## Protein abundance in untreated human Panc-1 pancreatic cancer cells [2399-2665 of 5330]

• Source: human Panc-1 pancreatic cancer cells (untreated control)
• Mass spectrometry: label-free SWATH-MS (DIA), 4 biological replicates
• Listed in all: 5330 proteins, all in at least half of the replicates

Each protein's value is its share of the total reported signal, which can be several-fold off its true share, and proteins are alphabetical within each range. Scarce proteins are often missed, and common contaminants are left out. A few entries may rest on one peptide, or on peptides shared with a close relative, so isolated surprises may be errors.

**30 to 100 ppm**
• Abl interactor 1 (ABI1)
• Abl interactor 2 (ABI2)
• Actin-binding LIM protein 1 (ABLIM1)
• Active breakpoint cluster region-related protein (ABR)
• Acetyl-CoA carboxylase 1 (ACACA)
• Acyl-CoA dehydrogenase family member 11 (ACAD11)
• Peroxisomal acyl-coenzyme A oxidase 1 (ACOX1)
• Actin, alpha skeletal muscle (ACTA1)
• Adhesion G protein-coupled receptor E5 (ADGRE5)
• Methylthioribulose-1-phosphate dehydratase (APIP)
• MICOS complex subunit MIC27 (APOOL)
• Arfaptin-2 (ARFIP2)
• Isoaspartyl peptidase/L-asparaginase (ASRGL1)
• Argininosuccinate synthase (ASS1)
• V-type proton ATPase subunit F (ATP6V1F)
• V-type proton ATPase subunit H (ATP6V1H)
• Bcl-2-like protein 13 (BCL2L13)
• Integrator complex assembly factor BRAT1 (BRAT1)
• Histone-arginine methyltransferase CARM1 (CARM1)
• Coiled-coil domain-containing protein 22 (CCDC22)
• Cyclin-K (CCNK)
• CD2 antigen cytoplasmic tail-binding protein 2 (CD2BP2)
• Cyclin-dependent kinase 6 (CDK6)
• Centromere protein F (CENPF)
• Cilia- and flagella-associated protein 20 (CFAP20)
• Charged multivesicular body protein 3 (CHMP3)
• CDGSH iron-sulfur domain-containing protein 1 (CISD1)
• COMM domain-containing protein 2 (COMMD2)
• COMM domain-containing protein 3 (COMMD3)
• COMM domain-containing protein 4 (COMMD4)
• COMM domain-containing protein 8 (COMMD8)
• Heme A synthase COX15 (COX15)
• Cytochrome c oxidase assembly protein COX19 (COX19)
• Ceruloplasmin (CP)
• Casein kinase I isoform gamma-3 (CSNK1G3)
• Casein kinase II subunit alpha' (CSNK2A2)
• Catenin alpha-1 (CTNNA1)
• Procathepsin L (CTSL)
• Cullin-3 (CUL3)
• Copper homeostasis protein cutC homolog (CUTC)
• L-xylulose reductase (DCXR)
• DENN domain-containing protein 10 (DENND10)
• Diablo IAP-binding mitochondrial protein (DIABLO)
• Disks large-associated protein 5 (DLGAP5)
• Dynein axonemal assembly factor 5 (DNAAF5)
• DnaJ homolog subfamily C member 2 (DNAJC2)
• Desmoplakin (DSP)
• Dual specificity protein phosphatase 23 (DUSP23)
• Cytoplasmic dynein 1 intermediate chain 2 (DYNC1I2)
• Cytoplasmic dynein 2 heavy chain 1 (DYNC2H1)
• Dynein light chain Tctex-type 1 (DYNLT1)
• Endothelin-converting enzyme 1 (ECE1)
• Eukaryotic translation initiation factor 1A, X-chromosomal (EIF1AX)
• Translation initiation factor eIF2B subunit alpha (EIF2B1)
• Eukaryotic initiation factor 4A-II (EIF4A2)
• Very long chain fatty acid elongase 1 (ELOVL1)
• ER membrane protein complex subunit 10 (EMC10)
• ER membrane protein complex subunit 2 (EMC2)
• Protein enabled homolog (ENAH)
• Enolase-phosphatase E1 (ENOPH1)
• Alpha-endosulfine (ENSA)
• Erbin (ERBIN)
• Endoplasmic reticulum-Golgi intermediate compartment protein 2 (ERGIC2)
• Exosome complex component CSL4 (EXOSC1)
• Exosome complex component RRP45 (EXOSC9)
• FAS-associated death domain protein (FADD)
• Fumarylacetoacetase (FAH)
• Protein FAM98B (FAM98B)
• Fanconi anemia group D2 protein (FANCD2)
• FAST kinase domain-containing protein 2, mitochondrial (FASTKD2)
• F-box/LRR-repeat protein 18 (FBXL18)
• NADPH:adrenodoxin oxidoreductase, mitochondrial (FDXR)
• FAD synthase (FLAD1)
• Flotillin-1 (FLOT1)
• Glutamine amidotransferase-like class 1 domain-containing protein 3, mitochondrial (GATD3)
• Glutamate--cysteine ligase catalytic subunit (GCLC)
• GH3 domain-containing protein (GHDC)
• GMP reductase 2 (GMPR2)
• G-patch domain and KOW motifs-containing protein (GPKOW)
• G protein pathway suppressor 2 (GPS2)
• Glutathione S-transferase theta-1 (GSTT1)
• Transcription initiation factor IIA subunit 2 (GTF2A2)
• Intracellular hyaluronan-binding protein 4 (HABP4)
• Hydroxyacyl-coenzyme A dehydrogenase, mitochondrial (HADH)
• 5'-deoxynucleotidase HDDC2 (HDDC2)
• Heme-binding protein 1 (HEBP1)
• Protein HGH1 homolog (HGH1)
• HIG1 domain family member 2A, mitochondrial (HIGD2A)
• Histone PARylation factor 1 (HPF1)
• Hydroxysteroid dehydrogenase-like protein 2 (HSDL2)
• Immortalization up-regulated protein (IMUP)
• Importin-8 (IPO8)
• Immunity-related GTPase family Q protein (IRGQ)
• Ubiquitin-like protein ISG15 (ISG15)
• Integrin beta-5 (ITGB5)
• Junction plakoglobin (JUP)
• Alpha-ketoglutarate dehydrogenase component 4 (KGD4)
• Kinesin-like protein KIF20B (KIF20B)
• Kinesin light chain 1 (KLC1)
• Importin subunit alpha-3 (KPNA4)
• Importin subunit alpha-6 (KPNA5)
• Endoribonuclease LACTB2 (LACTB2)
• Ragulator complex protein LAMTOR3 (LAMTOR3)
• Ragulator complex protein LAMTOR5 (LAMTOR5)
• LanC-like protein 2 (LANCL2)
• LIM and senescent cell antigen-like-containing domain protein 1 (LIMS1)
• Lysophosphatidylcholine acyltransferase 2 (LPCAT2)
• Lipoma-preferred partner (LPP)
• Leucine-rich repeat and WD repeat-containing protein 1 (LRWD1)
• U6 snRNA-associated Sm-like protein LSm4 (LSM4)
• Putative RNA-binding protein Luc7-like 1 (LUC7L)
• Leucine zipper transcription factor-like protein 1 (LZTFL1)
• Alpha-mannosidase 2 (MAN2A1)
• Mitogen-activated protein kinase kinase kinase 20 (MAP3K20)
• MAP7 domain-containing protein 3 (MAP7D3)
• Mitogen-activated protein kinase 3 (MAPK3)
• E3 ubiquitin-protein ligase MARCHF6 (MARCHF6)
• MARCKS-related protein (MARCKSL1)
• Calcium uniporter protein, mitochondrial (MCU)
• Mediator of DNA damage checkpoint protein 1 (MDC1)
• Mediator of RNA polymerase II transcription subunit 14 (MED14)
• Methionine aminopeptidase 1 (METAP1)
• Large ribosomal subunit protein uL14m (MRPL14)
• Large ribosomal subunit protein bL34m (MRPL34)
• Large ribosomal subunit protein uL29m (MRPL47)
• Large ribosomal subunit protein mL54 (MRPL54)
• Large ribosomal subunit protein mL62 (MRPL58)
• Small ribosomal subunit protein uS11m (MRPS11)
• Small ribosomal subunit protein mS40 (MRPS18B)
• Small ribosomal subunit protein uS3m (MRPS24)
• Small ribosomal subunit protein mS35 (MRPS35)
• Small ribosomal subunit protein bS6m (MRPS6)
• Cytochrome c oxidase subunit 1 (MT-CO1)
• NADH-ubiquinone oxidoreductase chain 1 (MT-ND1)
• Mitotic-spindle organizing protein 2B (MZT2B)
• N-alpha-acetyltransferase 25, NatB auxiliary subunit (NAA25)
• Nuclear cap-binding protein subunit 1 (NCBP1)
• NADH dehydrogenase [ubiquinone] 1 beta subcomplex subunit 6 (NDUFB6)
• NADH dehydrogenase [ubiquinone] 1 beta subcomplex subunit 7 (NDUFB7)
• Nestin (NES)
• MKI67 FHA domain-interacting nucleolar phosphoprotein (NIFK)
• Deaminated glutathione amidase (NIT1)
• RNA-binding protein NOB1 (NOB1)
• H/ACA ribonucleoprotein complex subunit 3 (NOP10)
• 7-methylguanosine phosphate-specific 5'-nucleotidase (NT5C3B)
• Nuclear ubiquitous casein and cyclin-dependent kinase substrate 1 (NUCKS1)
• Diphosphoinositol polyphosphate phosphohydrolase 3-beta (NUDT11)
• Kinetochore protein Nuf2 (NUF2)
• Nuclear pore complex protein Nup214 (NUP214)
• Nucleoporin Nup37 (NUP37)
• Nuclear pore complex protein Nup85 (NUP85)
• ORM1-like protein 1 (ORMDL1)
• Oxysterol-binding protein 1 (OSBP)
• Oxysterol-binding protein-related protein 8 (OSBPL8)
• Osteoclast-stimulating factor 1 (OSTF1)
• Mitochondrial inner membrane protein OXA1L (OXA1L)
• Prolyl 3-hydroxylase 2 (P3H2)
• Endoplasmic reticulum protein SC65 (P3H4)
• Prolyl 4-hydroxylase subunit alpha-2 (P4HA2)
• Protein mono-ADP-ribosyltransferase PARP4 (PARP4)
• Protein PAT1 homolog 1 (PATL1)
• Astrocytic phosphoprotein PEA-15 (PEA15)
• Peroxisomal membrane protein 11B (PEX11B)
• Pleckstrin homology-like domain family A member 1 (PHLDA1)
• Peptidyl-prolyl cis-trans isomerase NIMA-interacting 1 (PIN1)
• Presequence protease, mitochondrial (PITRM1)
• Patatin-like phospholipase domain-containing protein 6 (PNPLA6)
• Protein O-glucosyltransferase 3 (POGLUT3)
• Polymerase delta-interacting protein 3 (POLDIP3)
• DNA-directed RNA polymerase I subunit RPA34 (POLR1G)
• DNA-directed RNA polymerase II subunit RPB9 (POLR2I)
• Ribonucleases P/MRP protein subunit POP1 (POP1)
• Periphilin-1 (PPHLN1)
• Peptidyl-prolyl cis-trans isomerase D (PPID)
• Protein phosphatase 3 catalytic subunit alpha (PPP3CA)
• DNA primase small subunit (PRIM1)
• 5'-AMP-activated protein kinase catalytic subunit alpha-2 (PRKAA2)
• U4/U6 small nuclear ribonucleoprotein Prp3 (PRPF3)
• Protein PRRC2A (PRRC2A)
• Prostaglandin reductase 2 (PTGR2)
• Tyrosine-protein phosphatase non-receptor type 11 (PTPN11)
• Tyrosine-protein phosphatase non-receptor type 12 (PTPN12)
• Transcriptional activator protein Pur-alpha (PURA)
• Partner of Y14 and mago (PYM1)
• Dihydropteridine reductase (QDPR)
• Queuine tRNA-ribosyltransferase accessory subunit 2 (QTRT2)
• Rab3 GTPase-activating protein catalytic subunit (RAB3GAP1)
• Histone-binding protein RBBP4 (RBBP4)
• Ribosomal biogenesis factor (RBIS)
• RNA 3'-terminal phosphate cyclase-like protein (RCL1)
• Reticulophagy regulator 3 (RETREG3)
• Regulator of G-protein signaling 10 (RGS10)
• Mitochondrial Rho GTPase 1 (RHOT1)
• Ras and Rab interactor 1 (RIN1)
• Ribosomal oxygenase 1 (RIOX1)
• Ribosomal oxygenase 2 (RIOX2)
• Regulator of microtubule dynamics protein 1 (RMDN1)
• Ribonuclease H2 subunit C (RNASEH2C)
• RING finger protein 214 (RNF214)
• Ribosomal protein S6 kinase alpha-3 (RPS6KA3)
• Ribosomal RNA processing protein 1 homolog A (RRP1)
• RRP15-like protein (RRP15)
• N-terminal kinase-like protein (SCYL1)
• Succinate dehydrogenase [ubiquinone] cytochrome b small subunit, mitochondrial (SDHD)
• Septin-6 (SEPTIN6)
• Serpin B5 (SERPINB5)
• Sideroflexin-3 (SFXN3)
• SH3 domain-containing kinase-binding protein 1 (SH3KBP1)
• Signal-induced proliferation-associated protein 1 (SIPA1)
• Solute carrier family 35 member G2 (SLC35G2)
• Large neutral amino acids transporter small subunit 1 (SLC7A5)
• Y+L amino acid transporter 2 (SLC7A6)
• SWI/SNF-related matrix-associated actin-dependent regulator of chromatin subfamily E member 1 (SMARCE1)
• Structural maintenance of chromosomes flexible hinge domain-containing protein 1 (SMCHD1)
• Survival motor neuron protein (SMN1)
• Protein-lysine N-trimethyltransferase SMYD5 (SMYD5)
• Synaptosomal-associated protein 23 (SNAP23)
• SNARE-associated protein Snapin (SNAPIN)
• Beta-2-syntrophin (SNTB2)
• Protein SON (SON)
• Kunitz-type protease inhibitor 2 (SPINT2)
• SRSF protein kinase 2 (SRPK2)
• Cohesin subunit SA-1 (STAG1)
• Syntaxin-18 (STX18)
• Sushi domain-containing protein 2 (SUSD2)
• Synaptojanin-2-binding protein (SYNJ2BP)
• Synemin (SYNM)
• Synaptotagmin-like protein 2 (SYTL2)
• Transforming acidic coiled-coil-containing protein 3 (TACC3)
• Translational activator of cytochrome c oxidase 1 (TACO1)
• TATA-binding protein-associated factor 2N (TAF15)
• Antigen peptide transporter 1 (TAP1)
• Tapasin (TAPBP)
• Deoxyribonuclease TATDN1 (TATDN1)
• Dimethyladenosine transferase 2, mitochondrial (TFB2M)
• THO complex subunit 6 (THOC6)
• tRNA (guanine(6)-N(2))-methyltransferase THUMP3 (THUMPD3)
• Transmembrane emp24 domain-containing protein 7 (TMED7)
• Transmembrane protein 205 (TMEM205)
• Transmembrane protein 70, mitochondrial (TMEM70)
• Mitochondrial import receptor subunit TOM7 homolog (TOMM7)
• Trophoblast glycoprotein (TPBG)
• Translocating chain-associated membrane protein 1 (TRAM1)
• E3 ubiquitin-protein ligase TRIM47 (TRIM47)
• tRNA (adenine(58)-N(1))-methyltransferase catalytic subunit TRMT61A (TRMT61A)
• CCA tRNA nucleotidyltransferase 1, mitochondrial (TRNT1)
• Pseudouridylate synthase TRUB1 (TRUB1)
• Tetraspanin-13 (TSPAN13)
• Testis-specific Y-encoded-like protein 1 (TSPYL1)
• Tubulin beta-3 chain (TUBB3)
• tRNA wybutosine-synthesizing protein 5 (TYW5)
• Ubiquitin-like modifier-activating enzyme 5 (UBA5)
• Ubiquitin-conjugating enzyme E2 D1 (UBE2D1)
• Ubiquitin carboxyl-terminal hydrolase isozyme L3 (UCHL3)
• Uroporphyrinogen decarboxylase (UROD)
• U3 small nucleolar RNA-associated protein 4 homolog (UTP4)
• Vesicle-associated membrane protein 2 (VAMP2)
• Serine/threonine-protein kinase VRK1 (VRK1)
• Vacuolar protein sorting-associated protein VTA1 homolog (VTA1)
• WASH complex subunit 5 (WASHC5)
• WD repeat-containing protein 11 (WDR11)
• Wolframin (WFS1)
• DNA repair protein XRCC1 (XRCC1)
• Protein YIPF4 (YIPF4)
• Threonylcarbamoyl-AMP synthase (YRDC)
• Zinc finger protein 706 (ZNF706)
• Protein ZNRD2 (ZNRD2)